Title: Dnajb2 DnaJ homolog subfamily B member 2 in Mus musculus [Q9QYI5]

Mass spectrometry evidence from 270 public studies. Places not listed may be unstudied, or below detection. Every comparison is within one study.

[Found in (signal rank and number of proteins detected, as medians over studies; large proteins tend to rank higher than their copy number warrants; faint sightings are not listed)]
- quadriceps muscle	#870 of 4200 (2 studies, 760 to 980)
- lens fiber cells	#680 of 2300 (1 study)
- ventral tegmental area	#1000 of 3200 (1 study)
- thalamus	#1800 of 8800 (1 study)
- midbrain	#1500 of 5100 (1 study)
- forebrain	#1800 of 7600 (1 study)
- hypothalamus	#1700 of 6200 (6 studies, 850 to 2200)
- cerebellum	#1600 of 5700 (8 studies, middle half 1400 to 1700)
- primary neurons	#2200 of 9200 (1 study)
- brainstem	#1600 of 5000 (2 studies, 1600 to 1700)
- gonadal adipose tissue	#1900 of 6400 (1 study)
- striatum	#1800 of 5700 (7 studies, 1400 to 2900)
- Purkinje cells	#1200 of 2600 (1 study)
- reticulocytes	#1100 of 2000 (1 study)
- gastrocnemius muscle	#1700 of 4700 (2 studies, 1100 to 2200)
- neural retina	#2000 of 6200 (2 studies, 1900 to 2100)
- astrocytes	#2100 of 6800 (2 studies, 1600 to 2700)
- frontal cortex	#1900 of 5400 (2 studies, 1500 to 2400)
- retina	#1800 of 4600 (8 studies, middle half 1600 to 1900)
- lens	#1500 of 3100 (2 studies, 1300 to 1700)
- spinal cord	#1600 of 3400 (4 studies, 1300 to 1900)
- brain	#2100 of 5800 (35 studies, middle half 1800 to 2700)
- right ventricle	#2000 of 4900 (3 studies, 1900 to 3200)
- left ventricle	#2000 of 4900 (4 studies, 1200 to 2900)
- cerebral microvessels	#1400 of 2300 (1 study)
- liver sinusoidal endothelial cells	#2300 of 6500 (1 study)
- triceps brachii muscle	#1300 of 2000 (1 study)
- cerebral cortex	#2300 of 6300 (11 studies, middle half 1800 to 2500)
- soleus muscle	#2100 of 4900 (4 studies, 1000 to 3000)
- dentate gyrus	#2100 of 4700 (1 study)
- diaphragm	#2400 of 6100 (1 study)
- dorsal root ganglion	#2700 of 7600 (2 studies, 1700 to 3700)
- GT1-7 cells	#2000 of 3700 (1 study)
- epididymal white adipose tissue	#2700 of 6700 (2 studies, 2600 to 2700)
- heart left ventricle	#2300 of 5100 (2 studies, 2000 to 2600)
- hippocampus	#2400 of 5400 (22 studies, middle half 1700 to 2800)
- round spermatids	#2600 of 6100 (2 studies, 2500 to 2700)
- prefrontal cortex	#2500 of 5600 (4 studies, 2200 to 2600)
- aorta	#2200 of 4200 (2 studies, 2100 to 2400)
- corpus callosum	#2500 of 5100 (2 studies, 2300 to 2700)
- heart	#2400 of 4500 (20 studies, middle half 1800 to 2500)
- peripheral nerve	#1900 of 2900 (1 study)
- sciatic nerve	#2700 of 5800 (4 studies, 1900 to 3700)
- femur	#2900 of 6200 (1 study)
- right atrium	#2700 of 5500 (2 studies, 2400 to 3000)
- brown adipose tissue	#2700 of 5300 (6 studies, 2400 to 4600)
- primary hepatocytes	#2600 of 4900 (2 studies, 1800 to 3400)
- pancreatic islets	#2900 of 5900 (5 studies, 1700 to 4900)
- small intestine	#2700 of 5200 (1 study)
- nucleus accumbens	#2800 of 5400 (1 study)
- stomach	#3400 of 7700 (3 studies, 2800 to 5400)
- cortex	#3200 of 6700 (1 study)
- left atrium	#2900 of 5300 (2 studies, 2400 to 3300)
- liver	#3000 of 5700 (45 studies, middle half 2600 to 3500)
- muscle	#2400 of 3500 (1 study)
- kidney glomerulus	#3700 of 8800 (1 study)
- thoracic aorta	#3700 of 7900 (1 study)
- large intestine	#3500 of 7300 (1 study)
- pelvis	#3200 of 6100 (1 study)
- pancreatic cancer organoids	#3000 of 5100 (1 study)
- hepatocytes	#3400 of 6600 (3 studies, 1200 to 4200)
- forebrain excitatory neurons	#2900 of 4700 (1 study)
- spleen	#3800 of 8200 (6 studies, 2800 to 4300)
- spinal cord stem cell cultures	#3700 of 7700 (1 study)
- forearm bone	#3400 of 6400 (1 study)
- skeletal muscle	#2900 of 4600 (5 studies, 1800 to 4200)
- subcutaneous white adipose tissue	#3400 of 6100 (3 studies, 2000 to 3500)
- B16 cells	#3300 of 5600 (1 study)
- lung fibroblasts	#3700 of 7100 (1 study)
- kidney tubules	#3500 of 6600 (1 study)
- glomeruli	#4400 of 9700 (1 study)
- brain endothelial cells	#3200 of 5200 (2 studies, 1800 to 4600)
- lung	#3600 of 6300 (13 studies, middle half 2600 to 4200)
- fibroblasts	#4000 of 7900 (1 study)
- hematopoietic progenitor cells	#3700 of 6600 (1 study)
- pancreas	#3900 of 7400 (2 studies, 3700 to 4200)
- podocytes	#4000 of 7400 (1 study)
- kidney	#3800 of 6600 (7 studies, 2200 to 4600)
- proximal colon	#3600 of 5900 (1 study)
- cortical neurons	#3900 of 6900 (3 studies, 3400 to 4400)
- hepatoma cells	#4400 of 8600 (1 study)
- hippocampal neurons	#4100 of 7300 (2 studies, 3700 to 4500)
- bone marrow	#4200 of 7600 (2 studies, 4000 to 4400)
- gonadal white adipocytes	#4300 of 7600 (1 study)
- distal colon	#3800 of 6000 (1 study)
- colon epithelium (Mus musculus with Citrobacter rodentium)	#3900 of 6300 (1 study)
- testis	#3900 of 5900 (5 studies, 2700 to 6400)
- subcutaneous adipose tissue	#4700 of 8700 (1 study)
- visceral adipose tissue	#4800 of 8700 (1 study)
- microglia	#4200 of 6700 (4 studies, 3300 to 5300)
- embryonic fibroblasts	#4200 of 6700 (7 studies, 3200 to 5600)
- B16-F10 cells	#4500 of 7400 (1 study)
- ileum	#4100 of 6100 (1 study)
- cardiac outflow tract	#4200 of 6200 (1 study)
- Hepa 1-6 cells	#4900 of 7800 (1 study)
- intestine	#5000 of 7800 (2 studies, 4900 to 5100)
- colon	#6100 of 8800 (3 studies, 3300 to 6800)

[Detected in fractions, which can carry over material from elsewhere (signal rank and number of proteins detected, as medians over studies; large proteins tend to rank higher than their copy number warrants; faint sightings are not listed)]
- brain and spinal cord, myelin	#1000 of 4400 (1 study)
- spinal cord, insoluble fraction	#990 of 3800 (1 study)
- cerebral cortex, synaptoneurosomes	#1700 of 8600 (1 study)
- hippocampus, synaptosomes	#1900 of 6600 (2 studies, 1400 to 2400)
- cerebral cortex, synaptosomes	#2200 of 8100 (1 study)

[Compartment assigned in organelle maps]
- cytoplasm	liver

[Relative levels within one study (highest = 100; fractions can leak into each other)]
- brain 100, liver 43, kidney 25
- brain 100, heart 99, gonadal adipose tissue 59, subcutaneous white adipose tissue 55, down to bone marrow 20
- fractions of neural stem cells: whole 100, cytosol 65

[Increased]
- splenic CD23+ B cells from mice, purified and stimulated in vitro; TLR9 ligand added vs none, in wild-type B cells stimulated with anti-IgM and anti-CD40: 1.5-fold (n=4)
- splenic CD23+ B cells from mice, purified and stimulated in vitro; TLR9 ligand added vs none, in Rock1 knockout B cells stimulated with anti-IgM and anti-CD40: 1.3-fold (n=4)
- brain of C57BL/6J mice; 4 weeks vs 1 week of age: 1.7-fold (n=9)
- mouse Hepa1-6 hepatoma cells; 6-AN/Cys@ZIF-8 (24 h) vs untreated: 1.9-fold (n=4)
- whole lenses of postnatal day 1 C57BL/6J mice vs whole lenses of embryonic day 15.5 C57BL/6J mice; postnatal day 1 vs embryonic day 15.5, wild type: 1.5-fold (n=3)
- whole lenses of postnatal day 30 C57BL/6J mice vs whole lenses of postnatal day 1 C57BL/6J mice; postnatal day 30 vs postnatal day 1, wild type: 1.6-fold (n=3)
- liver of C57BL/6J mice; 4 weeks vs 1 week of age: 1.6-fold (n=10)
- cultured primary mouse mast cells; IL-4 vs untreated: 1.7-fold (n=4)
- cultured primary mouse mast cells; IgE and IL-4 vs untreated: 2.2-fold (n=4)
- mouse MBEC4 brain microvascular endothelial cells; low arginine vs normal arginine medium, both with DMSO: 1.6-fold (n=3)
- primary myoblasts isolated from mouse gastrocnemius muscle and expanded in culture; ERK inhibitor (24 h) vs DMSO: 2.7-fold (n=3)
- RAW264.7-Dox-Cas9 mouse macrophage cells with Cas9 induced by doxycycline; Psmb7 knockout vs ROSA control knockout, both stimulated with LPS: 1.6-fold (n=3)

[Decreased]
- B cells purified from lymph nodes of adult C57BL/6 mice; anti-IgM + anti-CD40 (40 h) vs naive: 2.1-fold (n=3)
- mouse embryonic fibroblasts and early iPSC colonies during reprogramming with Yamanaka factors; day 3 vs day 0 of reprogramming, wild-type: 2.6-fold (n=3)
- mouse embryonic fibroblasts and early iPSC colonies during reprogramming with Yamanaka factors; day 3 vs day 0 of reprogramming, CYLD-deficient: 2.3-fold (n=3)
- medium conditioned for 24 h by gonadal white adipose tissue adipocytes from high-fat-diet-fed mice; medium from Atg7 knockout adipocytes vs medium from wild type adipocytes, both on high-fat diet: 2.1-fold (n=4)
- hippocampus of adult male C57BL/6 mice; chronic restraint stress vs no stress, both on control diet: quantified only in control (n=8)
- whole lenses of postnatal day 1 C57BL/6J mice; K6W-Ub transgenic vs wild type, at postnatal day 1: 1.6-fold (n=3)
- quiescent primary lung fibroblasts from mice, grown to confluence in culture; 32 °C vs 37 °C, both in 350 mOsm/l medium: 1.6-fold (n=2)
- allograft tumors of mouse melanoma cells grown in C57BL/6 mice; Ndufs4 knockout vs non-targeting control: 1.5-fold (n=4)
- sorted male germ cells from mouse testis; round spermatids vs late diplotene spermatocytes: 1.6-fold (n=3)

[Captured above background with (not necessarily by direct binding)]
- APEX2 proximity-labelling streptavidin pull-downs from mouse C2C12 myoblasts; Twinkle-K320E-APEX2 vs empty vector: quantified only in K320E-APEX2 (n=3)
- BiCAP GFP-trap pull-downs of FAM134B1-Venus fragment complexes from C2C12 myotubes; FAM134B1/FAM134B2 complex pull-down vs uninduced control: quantified only in Myotube B1/B2 dox (n=4)

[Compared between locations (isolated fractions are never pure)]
- Mus musculus; isolated brain endothelial cells vs full brain tissue: 2.1-fold lower (n=4)
- Mus musculus synaptic membranes; cerebellum vs hippocampus, males: 2.1-fold higher (n=4)
- Mus musculus; kidney vs brain: 4.1-fold lower (n=2)
- Mus musculus; liver vs brain: 2.4-fold lower (n=2)
- Mus musculus nuclear extract; lung vs liver, ZT7: 1.6-fold higher (n=3)
- mouse neural stem cells; nucleus vs whole cell input: quantified only in whole cell input (n=4)
- mouse neural stem cells; nucleus vs cytosol: quantified only in cytosol (n=4)

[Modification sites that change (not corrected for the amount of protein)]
- S302 phosphorylation (Q9QYI5): cortex of 4-6 week-old mice; TrkC D240A;D242A knock-in vs wild type: 1.3-fold lower (n=4)